# Sus scrofa Chloride intracellular channel protein (CLIC5) [A0A286ZIU2]

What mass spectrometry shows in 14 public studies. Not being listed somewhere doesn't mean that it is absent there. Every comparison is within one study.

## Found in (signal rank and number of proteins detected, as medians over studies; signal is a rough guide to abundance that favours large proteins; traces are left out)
lung: #150 of 4200 (2 studies, 130 to 170)
lung: #200 of 4600 (1 study)
lung lower lobe: #260 of 3200 (1 study)
lung upper lobe: #260 of 2900 (1 study)
distal colon: #320 of 3200 (1 study)
glomerulus: #240 of 1400 (1 study)
left ventricle: #790 of 5000 (1 study)
proximal colon: #660 of 3500 (1 study)
right ventricle: #950 of 5000 (1 study)
right atrium: #1000 of 5200 (1 study)
jejunum: #900 of 3500 (1 study)
skeletal muscle: #890 of 3000 (1 study)
heart: #660 of 1400 (1 study)
left atrium: #1400 of 5200 (1 study)
ileum: #1100 of 3300 (1 study)
heart left ventricle: #1300 of 3500 (1 study)
heart: #1100 of 2400 (1 study)
duodenum: #1400 of 3500 (1 study)
longissimus dorsi muscle: #1800 of 5100 (1 study)
airway leukocytes: #1600 of 2400 (1 study)
pancreatic ductal organoids: #4700 of 8300 (1 study)

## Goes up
backfat of Ningxiang barrow pigs; 240 days vs 60 days of age: 1.3-fold (n=3)
longissimus dorsi muscle of large-body Lijiang pigs; 6 months vs 0 months old, large-body Lijiang pigs: 3.9-fold (n=3)
longissimus dorsi muscle of small-body Lijiang pigs; 6 months vs 0 months old, small-body Lijiang pigs: 2.1-fold (n=3)

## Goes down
skeletal muscle (tibialis cranialis) of 3.5-month-old pigs; Duchenne muscular dystrophy model (DMD exon 52 deletion) vs wild type: 2.6-fold (n=3)

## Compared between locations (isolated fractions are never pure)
gastrointestinal mucus of adult pig; jejunum vs proximal colon: 1.5-fold higher (n=3)